**Plasmodium falciparum schizont proteome after conditional RBX1 deletion (44 h)**

P. falciparum 3D7 parasites with a floxed RBX1 gene were treated at ring stage with rapamycin, which activates DiCre recombinase to remove RBX1, or with DMSO. Late-stage parasites were then compared at the 44 h time point. RBX1 is the catalytic RING subunit shared by Cullin-RING ubiquitin ligases, so proteins that increase after its loss include candidate ligase substrates.

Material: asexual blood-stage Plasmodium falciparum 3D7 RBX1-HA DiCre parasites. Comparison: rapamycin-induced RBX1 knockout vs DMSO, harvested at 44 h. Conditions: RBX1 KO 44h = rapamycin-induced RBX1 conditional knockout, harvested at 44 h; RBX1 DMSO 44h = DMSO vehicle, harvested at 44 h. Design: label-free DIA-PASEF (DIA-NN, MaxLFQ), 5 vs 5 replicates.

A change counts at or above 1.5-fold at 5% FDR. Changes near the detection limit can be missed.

Of 3758 proteins tested, 30 were higher and 11 lower in “RBX1 KO 44h” than in “RBX1 DMSO 44h”.

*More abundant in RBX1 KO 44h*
Gene	Accession	Protein name	Fold	Consistent replicates
PF3D7_0614700	C6KSY8	F-box domain-containing protein	5.9x	5/5
PF3D7_0935400	Q8I2G6	Gametocyte development protein 1	4.9x	5/5
PF3D7_1335000	Q8IDX9	MSP7-like protein	2.2x	5/5
PF3D7_0308500	O97256	Activator of Hsp90 ATPase, putative	2.1x	5/5
PF3D7_0724200	Q8IBL0	Type 2A phosphatase-associated protein 42, putative	2.1x	5/5
PF3D7_1302100	Q8IEU2	Gamete antigen 27/25	2x	5/5
PF3D7_1317100	Q8IEE5	DNA helicase	2x	5/5
PF3D7_1118400	Q8III4	Haloacid dehalogenase-like hydrolase, putative	2x	5/5
PF3D7_0527000	Q8I3J5	DNA replication licensing factor MCM3	1.9x	5/5
PF3D7_0705400	Q8IC16	DNA helicase	1.9x	5/5
PF3D7_0423400	Q8IFN2	Apical asparagine-rich protein AARP	1.9x	5/5
PF3D7_0708400	Q8IC05	Heat shock protein 90	1.8x	5/5
PF3D7_1211700	Q8I5T4	DNA helicase	1.8x	5/5
PF3D7_1456900	Q8IKR0	Uncharacterized protein	1.8x	5/5
PF3D7_1417800	Q8ILR7	DNA replication licensing factor MCM2	1.7x	5/5
PF3D7_0810000	Q8IAT5	Acyl-CoA binding protein, putative	1.7x	5/5
PF3D7_1006600	Q8IJX5	Phosducin-like protein 3, putative	1.7x	5/5
PF3D7_1341300	C0H5G3	60S ribosomal protein L18-2, putative	1.7x	5/5
PF3D7_0907500	Q8I376	Stripes inner membrane complex protein	1.7x	5/5
PF3D7_1412100	Q8ILX3	Mini-chromosome maintenance complex-binding protein, putative	1.7x	5/5
PF3D7_1205600	Q8I5Y9	Tetratricopeptide repeat protein, putative	1.7x	5/5
PF3D7_1349100	Q8IDK8	Nucleoside diphosphate hydrolase, putative	1.6x	5/5
PF3D7_0828900	Q8IBC0	Uncharacterized protein	1.6x	5/5
PF3D7_1245900	Q8I4X3	Ankyrin-repeat protein, putative	1.6x	5/5
PF3D7_1320900	C0H5C7	RNA-binding protein, putative	1.6x	5/5
PFA_0530c	Q8I236	Adenylate kinase isoenzyme 6 homolog	1.6x	5/5
PF3D7_1232500	A0A144A1B9	CG2-related protein, putative	1.5x	5/5
PF3D7_1104000	Q8IIW2	Phenylalanine--tRNA ligase beta subunit	1.5x	5/5
PF3D7_1327000	A0A5K1K8S6	Uncharacterized protein	1.5x	5/5
PF3D7_0912900	Q8I323	26S proteasome regulatory subunit RPN8, putative	1.5x	5/5

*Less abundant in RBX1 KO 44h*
Symbol	Accession	Protein	Fold	Consistent replicates
PF3D7_0629800	C6KTD3	Cullin-like protein, putative	2.2x	5/5
PF3D7_0811000	Q8IAU5	Cullin-1, putative	1.8x	5/5
PF3D7_0418300	Q8I1Q4	Uncharacterized protein	1.8x	5/5
PF3D7_1237600	A0A144A0C0	Periodic tryptophan protein 1, putative	1.7x	5/5
PF3D7_1039700	Q8IJ11	Pfmc-2TM Maurer's cleft two transmembrane protein	1.7x	5/5
PF3D7_0317700	O77380	CPSF (Cleavage and polyadenylation specific factor), subunit A, putative	1.7x	5/5
PF3D7_1028900	Q8IJB5	Inner membrane complex protein 1m, putative	1.7x	5/5
PF3D7_0911100	Q8I341	START domain-containing protein	1.6x	5/5
PF3D7_0321800	O97292	WD repeat-containing protein, putative	1.5x	5/5
SERA5	Q9TY95	Serine-repeat antigen protein 5	1.5x	5/5
PF3D7_0726900	Q8IBI8	Mitochondrial import inner membrane translocase subunit TIM50	1.5x	5/5

Subunits of the MCM replicative helicase (MCM2, MCM3, MCM4 and other DNA helicases) rise together with the MCM-binding protein, which points to Cullin-RING ligases limiting the MCM complex during DNA replication. Cullin-1 and a Cullin-like protein fall, as expected when their RING partner is lost. Some decreases, such as SERA5, could partly reflect slower schizont maturation in parasites lacking RBX1 rather than direct ligase targets.